## rme-1 (Receptor Mediated Endocytosis) in Caenorhabditis elegans

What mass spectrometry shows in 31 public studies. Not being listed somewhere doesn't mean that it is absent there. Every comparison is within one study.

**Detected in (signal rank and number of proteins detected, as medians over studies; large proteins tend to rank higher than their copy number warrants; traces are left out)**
  whole animal [rank 310 of 4300 (5 studies, 170 to 330)]
  intestine [rank 240 of 2100 (1 study)]
  young adult [rank 420 of 4900 (3 studies, 220 to 450)]
  whole body [rank 380 of 3300 (8 studies, middle half 270 to 550)]
  whole organism [rank 440 of 3800 (7 studies, 220 to 2300)]
  larva [rank 450 of 3300 (1 study)]
  gonad [rank 470 of 2500 (1 study)]
  dauer larva [rank 540 of 3100 (1 study)]
  whole body (Caenorhabditis elegans with Salmonella enterica) [rank 180 of 320 (1 study)]
  embryo [rank 470 of 1900 (1 study)]
  adult worm [rank 560 of 2100 (1 study)]
  L4 larva [rank 600 of 1700 (1 study)]
  whole worm [rank 570 of 1400 (1 study)]
  germline [rank 460 of 720 (1 study)]

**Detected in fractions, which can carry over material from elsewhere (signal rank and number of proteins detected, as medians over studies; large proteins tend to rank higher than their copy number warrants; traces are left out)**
  whole-animal lysate, insoluble fraction [rank 160 of 2700 (1 study)]
  whole animal, insoluble fraction [rank 310 of 3900 (1 study)]
  whole-animal lysate, soluble fraction [rank 400 of 4000 (1 study)]
  whole animal, polysomes [rank 460 of 2900 (1 study)]

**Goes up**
  adult day 10 vs adult day 1 [single whole adult Caenorhabditis elegans worms]: 1.8x (n=10)
  adult day 5 vs adult day 1 [single whole adult Caenorhabditis elegans worms]: 1.8x (n=11)
  day 6 vs day 0, wild type [insoluble protein aggregates from Caenorhabditis elegans]: 1.9x (n=3)

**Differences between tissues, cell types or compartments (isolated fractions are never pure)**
  gonad vs intestine, single-worm tissue [Caenorhabditis elegans]: 3.4x lower (n=6)
  gonad vs intestine, tissue pooled from five worms [Caenorhabditis elegans]: 3.3x lower (n=4)
  gonad vs intestine [Caenorhabditis elegans]: 2x lower (n=3)